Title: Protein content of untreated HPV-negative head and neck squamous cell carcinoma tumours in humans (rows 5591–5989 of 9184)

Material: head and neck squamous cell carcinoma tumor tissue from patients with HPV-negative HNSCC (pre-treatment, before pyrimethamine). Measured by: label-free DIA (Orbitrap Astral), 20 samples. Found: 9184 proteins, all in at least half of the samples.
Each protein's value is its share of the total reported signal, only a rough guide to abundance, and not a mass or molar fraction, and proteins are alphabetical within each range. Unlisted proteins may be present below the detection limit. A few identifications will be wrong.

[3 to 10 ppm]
ABR
ACBD6
ACKR3
ACTR5
AGFG2
AHCYL2
ALG13
ALG8
ALG9
ANKMY2
ANKRD27
ARHGAP35
ASF1B
ATP11B
ATP1A2
ATP6AP2
ATP9A
ATR
ATXN3
B3GAT3
B4GALT4
BAD
BAIAP2L2
BCL11B
BET1L
BLOC1S6
BMS1
BNIP1
BPTF
BRAT1
BRD7
BTBD2
C18orf32
C1orf198
C8orf82
CALB2
CARD19
CASC3
CASP6
CASZ1
CAVIN4
CCDC85C
CCDC9
CCDC90B
CCM2
CCNT1
CD48
CDC42EP5
CDKAL1
CDKN2C
CEP112
CEP97
CETN3
CFHR5
CGN
CHCHD4
CHLSN
CHTF18
CIAO2B
CIZ1
CLCA4
CLPTM1L
CNOT2
CNOT8
CNOT9
CNTN1
COMMD1
COMMD10
COQ5
COX19
CPN1
CRCT1
CREG1
CRTAC1
CTDP1
CXCL14
CYGB
CYP4F2
DAB2IP
DAPP1
DDB2
DDHD2
DDR1
DGCR8
DGKH
DHTKD1
DHX16
DHX34
DNAJB4
DOP1B
DYM
EFCAB14
EFHD1
EIPR1
EMC9
EMILIN2
ENDOG
EPG5
EPHA4
EPN2
ERG28
EXOSC1
EXOSC8
FADS2
FAIM
FAM83D
FAM89B
FBXO45
FGD2
FGFR1OP2
FGR
FHIP1A
FILIP1L
FTSJ1
GABPA
GALNS
GATB
GDA
GEMIN8
GIMAP5
GIMAP7
GINS1
GLE1
GOLGA1
GPN1
GRHL3
GSK3A
GTF2A1
GTF3C6
GTPBP10
GUCY1B1
HCFC2
HDDC2
HELZ
HPF1
HPS6
HTRA2
IFFO2
IFI44L
IGHV3-35
IGKV1-5
IGLV3-1
IGLV5-45
INPP4A
INPPL1
INTS11
INTS5
INTS6
IREB2
IRF2
ISY1
ITPR1
JMJD7
JPH2
KANK3
KATNA1
KIF26B
LACC1
LCN1
LGALS8
LORICRIN
LPIN3
LRCH3
LUC7L
MAB21L4
MAPKAP1
MARCHF5
MASP2
MATN2
MAZ
MED20
MEFV
METRNL
MISP
MKRN1
MLST8
MNT
MON1B
MORC2
MRPL23
MRPL28
MRRF
MTCL2
MTHFD2
MYH16
MYO19
MYOM3
NAA35
NCBP3
NCSTN
NDC1
NEDD4
NLE1
NMRAL1
NOMO1
NRP2
NSRP1
OARD1
OTUD6B
P2RX7
PAN3
PARD6G
PARVG
PCDH7
PCF11
PCNT
PERP
PEX13
PEX5
PHF3
PHKB
PHLDA2
PI4KB
PIGK
POGZ
POLD2
POLG
POLR2I
PPIP5K2
PRKAG2
PRKCB
PRKCH
PRKG1
PROCR
PRODH
PRPF38B
PRPH
PSTPIP1
PTGDS
PTP4A1
PTP4A3
PTPN13
R3HCC1L
RAPH1
RARRES2
RBM33
RBM42
RECK
RHAG
RNASEH2C
RPP21
RPRD1A
RTF2
RTN1
SAP30
SBNO1
SCD5
SCRN3
SDK1
SEMA4A
SERINC3
SERPINE2
SETDB1
SGCE
SH2D2A
SLC7A8
SMAD1
SMARCD3
SMC6
SNIP1
SNRNP27
SPARCL1
SPATS2
SPEN
SPIN1
SPIRE1
SPON1
SRA1
SSBP3
ST6GAL1
STARD4
STON1
STON2
STRN4
SULF2
SULT1A3
SURF6
SYNJ1
SYNJ2
SYPL2
TAX1BP1
TBC1D22A
TCHH
TDP1
TECPR2
TERF2IP
TGFBRAP1
THNSL1
TMEM120A
TMEM160
TPX2
TRAPPC1
TRAPPC12
TRAPPC2L
TREX1
TRIM2
TRIM33
TRUB1
TTC4
TUBGCP5
TWSG1
TXLNG
UBR1
UBR2
ULBP2
UNC93B1
UQCC6
USF2
USP34
VANGL1
VEZF1
VMA12
VMP1
WAC
WWP2
XXYLT1
ZBTB7A
ZEB1
ZFP91
ZMAT2
ZNF146
ZNF22
ZNF609
ZNF787
ZPR1

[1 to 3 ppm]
ABAT
AJUBA
ARID2
ARK2N
CADPS2
CAPN7
CDC42BPG
CDK4
COL22A1
COL6A6
CPTP
CTPS2
DDX56
DHX32
DUSP12
FARP2
FBXL20
FCHO2
FCHSD1
FCN3
FER
FOXP4
FRG1
GNL3L
GNPTAB
GPRIN3
HDDC3
IGFBP5
KDM5C
KIAA0930
KRR1
LAIR1
LEO1
MDN1
MED12
MMP13
MRPL40
MT-ND5
MUSTN1
NAA30
NFKBIB
NKIRAS2
NTAN1
PAX9
PCBD1
PCIF1
PDE6D
PPWD1
PTPRG
PTPRK
QTRT2
RAB6B
RASA1
RFT1
RNASEH2B
RNF113A
RNF2
RUSC1
SELPLG
SIGMAR1
SSC5D
ST7
STK17B
TANGO2
TIMM17A
TIMM23
TMUB1
TRIM38
TRMT11
TRMT5
VRK2
WARS2
XIAP
YIPF5